## Nucleophosmin (NPM1), Sus scrofa

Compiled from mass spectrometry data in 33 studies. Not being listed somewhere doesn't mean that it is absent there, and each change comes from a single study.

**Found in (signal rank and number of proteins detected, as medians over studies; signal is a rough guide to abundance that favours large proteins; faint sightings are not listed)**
pancreatic ductal organoids	no. 43 of 8300 (1 study)
peripheral blood mononuclear cells	no. 31 of 2800 (1 study)
IPEC-J2 cells (Sus scrofa with Salmonella enterica)	no. 27 of 2100 (1 study)
IPEC-J2 cells	no. 30 of 2000 (1 study)
cecum	no. 45 of 3500 (1 study)
proximal colon	no. 78 of 3500 (1 study)
endometrium	no. 120 of 5100 (1 study)
ileum	no. 98 of 3300 (1 study)
airway leukocytes	no. 92 of 2400 (1 study)
distal colon	no. 110 of 3200 (1 study)
granulosa cells	no. 140 of 3700 (2 studies, 65 to 210)
jejunum	no. 130 of 3500 (1 study)
pancreas	no. 220 of 6500 (2 studies, 91 to 350)
jejunum (Sus scrofa domesticus with Porcine epidemic diarrhea virus)	no. 100 of 1300 (1 study)
kidney	no. 170 of 3300 (1 study)
glomerulus	no. 120 of 1400 (1 study)
duodenum	no. 210 of 3500 (1 study)
anterior pituitary cells	no. 300 of 6400 (1 study)
stomach fundus	no. 190 of 2400 (1 study)
lung	no. 270 of 4600 (1 study)
stomach pylorus	no. 220 of 3000 (1 study)
lung	no. 280 of 4200 (2 studies, 170 to 400)
jejunum	no. 160 of 1300 (1 study)
lung lower lobe	no. 310 of 3200 (1 study)
longissimus dorsi muscle	no. 440 of 5100 (1 study)
lung upper lobe	no. 350 of 2900 (1 study)
breast	no. 310 of 2200 (1 study)
liver	no. 400 of 3700 (2 studies, 360 to 450)
skeletal muscle	no. 240 of 780 (1 study)
heart left ventricle	no. 600 of 2400 (2 studies, 540 to 660)
articular cartilage	no. 280 of 520 (1 study)
cerebral cortex	no. 940 of 4600 (1 study)
bladder urothelium	no. 320 of 490 (1 study)
fermented sausage (Sus scrofa with Lactococcus lactis)	no. 740 of 1900 (1 study)
caudate nucleus	no. 1200 of 5100 (1 study)
skeletal muscle	no. 1000 of 3000 (1 study)
heart	no. 1600 of 2400 (1 study)

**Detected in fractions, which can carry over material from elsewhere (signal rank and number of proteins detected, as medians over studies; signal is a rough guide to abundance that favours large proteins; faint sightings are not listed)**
small intestine, extracellular matrix	no. 130 of 700 (1 study)
stomach, decellularized extracellular matrix	no. 180 of 660 (1 study)
liver, microsomes	no. 300 of 1600 (1 study)
kidney, cytosol	no. 310 of 1600 (1 study)

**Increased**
PEDV infection vs uninfected control [jejunum of 7-day-old piglets]: 1.6-fold (n=7)

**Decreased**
6 months vs 0 months old, large-body Lijiang pigs [longissimus dorsi muscle of large-body Lijiang pigs]: 2.7-fold (n=3)
6 months vs 0 months old, small-body Lijiang pigs [longissimus dorsi muscle of small-body Lijiang pigs]: 1.9-fold (n=3)